**Serum lysophospholipids and ether-linked phosphatidylcholines in C57BL/6 mice after 9 months of high-fat diet**

Male C57BL/6 mice were fed a lard- and soybean-oil-based high-fat diet for 9 months and compared with mice on a fish-meal and vegetable-oil chow. Both groups drank plain water. Serum lysophosphatidylcholines, lysophosphatidylethanolamines and ether-linked phosphatidylcholines (alkyl and plasmalogen forms) were measured by targeted HILIC LC-MS/MS.

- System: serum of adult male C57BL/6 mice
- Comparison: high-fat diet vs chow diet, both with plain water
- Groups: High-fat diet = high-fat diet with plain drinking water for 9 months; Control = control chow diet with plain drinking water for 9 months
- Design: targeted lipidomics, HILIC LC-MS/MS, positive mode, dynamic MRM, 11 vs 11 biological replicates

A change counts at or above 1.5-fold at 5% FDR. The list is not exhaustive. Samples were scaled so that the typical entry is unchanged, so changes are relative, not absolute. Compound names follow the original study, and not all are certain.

Of 72 compounds compared, 11 were higher and 11 lower in “High-fat diet” than in “Control”.

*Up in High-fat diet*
- LPC 20:4 | 3.4-fold, 11/11 agree
- PC P-40:0 or PC O-40:1 | 3.2-fold, 11/11 agree
- LPC 26:0 | 3-fold, 11/11 agree
- LPC 22:0 | 2.8-fold, 11/11 agree
- LPC 22:4 | 2-fold, 11/11 agree
- LPC 18:0 | 1.9-fold, 11/11 agree
- LPC 20:3 | 1.9-fold, 11/11 agree
- LPC 24:0 | 1.9-fold, 11/11 agree
- LPE 20:4 | 1.7-fold, 11/11 agree
- LPE 18:0 | 1.7-fold, 11/11 agree
- LPC 22:3 | 1.6-fold, 11/11 agree

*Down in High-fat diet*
- PC P-34:2 | 4.2-fold, 11/11 agree
- PC O-34:3 | 4.2-fold, 11/11 agree
- PC P-34:3 | 2.9-fold, 11/11 agree
- PC P-38:1 | 2.7-fold, 11/11 agree
- PC O-38:2 | 2.7-fold, 11/11 agree
- PC P-38:0 | 2.6-fold, 11/11 agree
- PC P-36:5 | 2.4-fold, 11/11 agree
- LPE 20:5 | 2-fold, 11/11 agree
- LPE 20:0 | 1.7-fold, 11/11 agree
- PC P-34:1 | 1.7-fold, 11/11 agree
- LPC 20:0 | 1.6-fold, 11/11 agree

High-fat feeding raises lysophosphatidylcholines with arachidonoyl (20:4) or very-long saturated (22:0, 24:0, 26:0) chains. It lowers a set of ether-linked phosphatidylcholines, some by about fourfold. LPE 20:5, which carries the fish-oil fatty acid EPA, is also lower, consistent with the change in dietary fat source.